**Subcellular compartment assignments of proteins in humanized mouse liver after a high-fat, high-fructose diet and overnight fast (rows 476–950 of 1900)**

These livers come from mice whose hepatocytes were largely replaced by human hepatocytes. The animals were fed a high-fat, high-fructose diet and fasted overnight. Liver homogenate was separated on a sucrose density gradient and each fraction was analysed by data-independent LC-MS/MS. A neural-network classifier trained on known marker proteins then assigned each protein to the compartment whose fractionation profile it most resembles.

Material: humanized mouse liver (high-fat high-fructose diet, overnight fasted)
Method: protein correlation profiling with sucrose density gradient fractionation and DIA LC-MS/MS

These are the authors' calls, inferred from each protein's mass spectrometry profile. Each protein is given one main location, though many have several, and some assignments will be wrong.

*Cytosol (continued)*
TXN; UAP1; UBA3; UBA5; UBA6; UBE2F; UBE2G1; UBE2K; UBE2L3; UBE2L6; UBL4A; UBQLN2; UBXN1; UBXN6; UFD1; UROD; USP4; USP5; VARS1; VBP1; VTA1; WARS1; WASL; WBP2; XPNPEP1; YARS1; YKT6; YWHAB.
YWHAE; YWHAG; YWHAQ; ZNRD2; ZSWIM8.

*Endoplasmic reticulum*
ABHD12; ABHD6: UniProt gives late endosome membrane and lysosome; ACSL3; ACSL5; ADAM10: UniProt gives cell membrane and Golgi; ADPGK: UniProt gives secreted; AGPAT2; AGPAT3; ALDH3A2.
ALG1; ALG11; ALG12; ALG14; ALG2; ALG3; ALG6; ALG8; ALG9.
AMFR; ANKLE2; ANO10: UniProt gives cell membrane; APMAP; APOL2; ARL6IP1; ARL6IP5; ASPH; ATL2.
ATL3; ATP13A1; ATP2A2; ATP6AP1; B3GLCT; BCAP31; BLTP2; BNIP1; BNIP3: UniProt gives mitochondrion.
BOK; BTD: UniProt gives secreted and extracellular space; CACNA2D1; CALR; CAMLG; CANX; CCDC47; CCPG1: UniProt gives cytoplasmic granule membrane; CDIPT.
CDK5RAP3; CERS2; CES1; CES2; CHID1: UniProt gives secreted and lysosome; CHP1; CKAP4; CLCC1; CLPTM1.
CLPTM1L; CNIH4; CNPY3; CNPY4: UniProt gives secreted; COLGALT1; COMT: UniProt gives cytoplasm and cell membrane; CRELD1; CRELD2; CRTAP: UniProt gives secreted and extracellular space.
CYB5A; CYB5R3; CYP20A1; CYP4F22; CYP51A1; DCAKD; DDRGK1; DERL2; DGAT1.
DGAT2; DHCR24; DHCR7; DHRS7B; DNAJB11; DNAJB12; DNAJC10; DPAGT1; DPM1.
DPM3; DPY19L1; EBP; EDEM2; EDEM3; EI24; EIF2AK3; ELMOD2; ELOVL5.
EMC1; EMC10; EMC2; EMC3; EMC4; EMC7; EMC8; EMD: UniProt gives nucleus; ENDOD1: UniProt gives secreted.
ENTPD5; EOGT; EPHX1; ERAP1; ERLEC1; ERLIN1; ERLIN2; ERMP1; ERO1A.
ERP29; ESYT1; FADS1; FAF2; FDFT1; FKBP2; FKBP9; GANAB; GDAP2.
GDE1: UniProt gives cell membrane and cytoplasmic vesicle membrane; GGCX; GHDC; GXYLT1; H6PD; HACD2; HACD3; HM13; HMGCR.
HMOX1; HMOX2; HSD11B1; HSD11B2; HSD17B12; HSP90B1; HSPA13; HSPA5; IKBIP.
ILVBL; ITGB1: UniProt gives cell membrane and cell projection; ITPR1; ITPR2; KDELR2; KDSR; KTN1; LAMB1: UniProt gives secreted and extracellular space; LAMC1: UniProt gives secreted and extracellular space.
LBR; LCLAT1; LEMD2: UniProt gives nucleus and cytoplasm; LMF1; LMF2; LNPK; LPCAT3; LPGAT1; LSS.
MAGT1; MANBAL; MANF; MBOAT7; MESD; MEST; MIA2; MIA3; MINPP1.
MLEC; MMGT1; MOGS; MOSPD2; MSMO1; MSRB3; MYDGF; NBAS; NCLN.
NENF; NFXL1; NPC1: UniProt gives late endosome membrane and lysosome; ODR4; OS9; OSBPL8; P4HA1; P4HA2; P4HB.
PARP16; PBXIP1: UniProt gives cytoplasm and cytoskeleton; PDE3B; PDIA3; PDIA4; PDIA5; PDIA6; PDZD8; PGRMC1.
PGRMC2; PIGK; PIGO; PIGS; PIGT; PIGU; PLOD2; PLOD3; PNPLA6.
POFUT1; POGLUT1; POGLUT3; POMGNT2; PON2; POR; PPIB; PRAF2: UniProt gives endosome membrane; PRDX4.
PREB; PRKCSH; PTPN1; PTPN2; RAB21; RAB7A: UniProt gives cytoplasmic vesicle and phagosome membrane; RAB9A; RCN1; RCN2.
RCN3; RDH11; RDH14; RDH5; REEP3; REEP6; RETSAT; RFT1; RHBDD1.
RINT1; RNF170; RPN1; RPN2; RTN3; RTN4; SACM1L; SARAF; SCAP.
SCD; SCFD2; SDF2: UniProt gives secreted; SDF2L1; SEC11A; SEC61A1; SEC61B; SEC62; SEC63.
SEL1L; SERPINH1; SIGMAR1; SIL1; SLC27A3; SLC27A4; SLC33A1; SLC39A7; SLMAP.
SMIM13; SPCS1; SPCS3; SPTLC1; SQLE; SREBF1; SSR4; STBD1; STOM: UniProt gives cell membrane and cytoplasm.
STT3A; STT3B; SUMF1; SUMF2; SYVN1; TAP1; TAP2; TAPBP; TECR.
TGFBR1: UniProt gives cell membrane and cell junction; THEM6: UniProt gives secreted; TM7SF2; TMBIM6; TMCC1; TMCO1; TMEM109; TMEM131; TMEM208.
TMEM245; TMEM43; TMEM68; TMTC3; TMUB1; TMX1; TMX3; TMX4; TOR1AIP2.
TRAM1; TRIQK; TXNDC12; TXNDC15: UniProt gives cell projection and cilium membrane; TXNDC5; UBAC2; UFL1; UFSP2; UGGT1.
VAPA; VAPB; VKORC1L1; VMA12; VMA22; VMP1; WFS1; WLS; ZMPSTE24.
ZW10.

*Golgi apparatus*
AHNAK: UniProt gives nucleus; APP; ATP7B; B2M; B3GALT6; B3GAT3; B3GNT2; B4GALT1; B4GALT3; B4GALT7; BET1L; BLOC1S3: UniProt gives cytoplasm; BLZF1; BPNT2; CANT1; ENTPD6; ERGIC3; EXTL2: UniProt gives endoplasmic reticulum and secreted; FAM20B; FAM20C; FAM3A: UniProt gives secreted.
FAM3C: UniProt gives secreted and cytoplasmic vesicle; FURIN; GALNT1; GALNT2; GALNT4; GALNT7; GCC2; GLCE; GLG1; GOLGA1; GOLGA2; GOLGA5; GOLGB1; GOLIM4; GOLM1; GOLM2; GORASP1; GORASP2; GOSR1; GPR108; HS2ST1.
IGFBP7: UniProt gives secreted; ITFG1: UniProt gives secreted and membrane; KIAA0319L; KIAA2013; LMAN2L; MAN1A1; MAN1A2; MAN1B1: UniProt gives endoplasmic reticulum; MAN2A1; MAN2A2; MANEA; MGAT1; MGAT2; NAA25: UniProt gives cytoplasm; NDST1; NDST2; NSF: UniProt gives cytoplasm; NUCB1; POMGNT1; PPM1L; PTPRF.
QSOX2; RAB10; RAB1B: UniProt gives cytoplasm and membrane; RAB2A; RER1; SCYL3; SDC4; SDF4; SEC22A: UniProt gives endoplasmic reticulum; SLC30A7; SLC35B2; SLC35E1; SNX29; STX5; TM9SF2; TM9SF3; TM9SF4; TMED1; TMED10; TMED2; TMED4: UniProt gives endoplasmic reticulum.
TMED9; TMEM181; TMF1; TRIP11; UXS1; VAMP4; XYLT2; YIPF3; YIPF4; ZDHHC17; ZDHHC21; ZFPL1.

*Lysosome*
ACP2; AGA; ARSA; ARSB; ASAH1; CTBS; CTSA; CTSB; CTSC; CTSD; CTSL; CTSZ.
DNASE2; DPP7; EPDR1; FUCA1; GAA; GALC; GALNS; GGH; GLA; GLB1; GLMP; GNS.
GUSB; HEXA; HEXB; IDUA; IFI30; IFITM3; LAMP2; LAMTOR3; LAMTOR5; LIPA; MAN2B1; MANBA.
NAGA; NAGLU; NEU1.